**dut-1 dUTP diphosphatase, Caenorhabditis elegans**

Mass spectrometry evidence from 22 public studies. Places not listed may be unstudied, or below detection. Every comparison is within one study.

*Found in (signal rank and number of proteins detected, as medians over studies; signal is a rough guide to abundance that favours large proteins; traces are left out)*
- embryo — #230 of 1900 (1 study)
- whole body — #1300 of 4900 (6 studies, 420 to 3100)
- whole animal — #1500 of 4700 (4 studies, 480 to 2100)
- whole organism — #1400 of 4100 (6 studies, 950 to 2100)
- whole worm — #910 of 1400 (1 study)
- gonad — #1500 of 2500 (1 study)
- intestine — #1400 of 2100 (1 study)
- young adult — #2900 of 5200 (2 studies)

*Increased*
- ufd-3 mutant vs wild type [whole Caenorhabditis elegans worms]: 1.6-fold (n=3)
- day 5 vs day 1 of adulthood, wild type [whole adult C. elegans worms]: 2.4-fold (n=4)
- day 15 vs day 1 of adulthood, wild type [whole adult C. elegans worms]: 2.3-fold (n=4)
- adult day 12 vs adult day 2, both control RNAi [whole adult Caenorhabditis elegans worms fed E. coli HT115]: 1.6-fold (n=5)
- 200 µg/mL silica nanoparticles vs water mock control [whole 4-day-old adult Caenorhabditis elegans EG1285 unc-47p::GFP GABAergic reporter worms]: 2.1-fold (n=6)
- cisplatin (300 ug/ml, 6 h) vs untreated [1-day-old adult Caenorhabditis elegans wild-type worms]: 1.9-fold (n=4)

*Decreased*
- tif-1A RNAi vs control RNAi at adult day 12 [whole adult Caenorhabditis elegans worms fed E. coli HT115]: 1.6-fold (n=5)

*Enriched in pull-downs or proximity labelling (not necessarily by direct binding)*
- anti-Lys48-linked polyubiquitin IP vs anti-FLAG control IP [immunoprecipitates from wild-type Caenorhabditis elegans at day 5 of adulthood]: quantified only in K48 polyUb IP (n=3)
- Sip1 pull-down vs pre-immune serum control, at 37 °C [antiserum co-immunoprecipitations from lysate of mixed-stage Caenorhabditis elegans worms]: 5.2-fold (n=3)
- Hsp16.2 pull-down vs pre-immune serum control, at 37 °C [antiserum co-immunoprecipitations from lysate of mixed-stage Caenorhabditis elegans worms]: 5.2-fold (n=3)

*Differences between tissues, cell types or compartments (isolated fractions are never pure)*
- gonad vs intestine, tissue pooled from five worms [Caenorhabditis elegans]: 4.4-fold higher (n=4)